## Ppp4c, Serine/threonine-protein phosphatase 4 catalytic subunit, Rattus norvegicus

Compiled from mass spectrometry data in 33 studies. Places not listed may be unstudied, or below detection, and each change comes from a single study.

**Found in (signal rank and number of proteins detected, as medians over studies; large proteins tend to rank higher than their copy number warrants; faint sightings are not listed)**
  INS-1E cells: #1300 of 10000 (1 study)
  PC12 cells: #1100 of 3600 (3 studies, 800 to 2300)
  spermatids: #1500 of 4200 (1 study)
  testis: #1200 of 3000 (4 studies, 870 to 1800)
  oligodendrocyte precursor cells: #1300 of 3400 (1 study)
  skeletal muscle: #1400 of 3400 (1 study)
  C6 cells: #900 of 1300 (1 study)
  spinal cord: #1800 of 5500 (2 studies, 1000 to 2600)
  cultured neuronal cells: #2000 of 6300 (1 study)
  spermatocytes: #1700 of 4300 (1 study)
  lung: #2600 of 7600 (2 studies, 1800 to 3300)
  astrocytes: #1800 of 3700 (1 study)
  heart primordium: #2600 of 7200 (1 study)
  thymus: #1900 of 3800 (1 study)
  NR8383 cells: #2500 of 6000 (1 study)
  INS-1 cells: #2400 of 5000 (1 study)
  INS-1 832/13 cells: #1900 of 3200 (1 study)
  bone marrow mesenchymal stromal cells: #3000 of 7300 (1 study)
  primitive heart tube: #2900 of 7100 (1 study)
  liver: #2700 of 4600 (3 studies, 2400 to 2900)
  kidney: #3600 of 7300 (3 studies, 1900 to 4400)
  atrial cardiomyocytes: #2800 of 4400 (1 study)
  brain: #3200 of 5800 (2 studies, 2300 to 4200)
  Sertoli cells: #2900 of 4400 (1 study)
  neurointermediate lobe of pituitary: #3800 of 7000 (1 study)
  hippocampus: #3900 of 6800 (4 studies, 3300 to 5300)

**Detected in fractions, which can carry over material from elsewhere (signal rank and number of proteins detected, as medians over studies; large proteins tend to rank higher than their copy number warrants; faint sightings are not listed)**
  INS-1E cells, cytoplasm: #820 of 6800 (1 study)
  INS-1E cells, membranes: #2000 of 9300 (1 study)
  INS-1E cells, nucleus: #2100 of 9300 (1 study)

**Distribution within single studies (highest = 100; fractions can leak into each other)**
  testis 100, skeletal muscle 52, kidney 39, lung 37
  fractions of INS-1E cells: cytoplasm 100, whole 37, nucleus 24, membranes 21

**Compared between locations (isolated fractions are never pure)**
  cytoplasm vs total lysate [Rattus norvegicus INS-1E cells]: 1.7-fold higher (n=3)
  membrane fraction vs total lysate [Rattus norvegicus INS-1E cells]: 2.2-fold lower (n=3)
  nucleus vs total lysate [Rattus norvegicus INS-1E cells]: 1.7-fold lower (n=3)
  testis vs liver, both fresh frozen [Rattus norvegicus]: 3.3-fold higher (n=4)
  testis vs kidney [Rattus norvegicus]: 2.7-fold higher (n=4)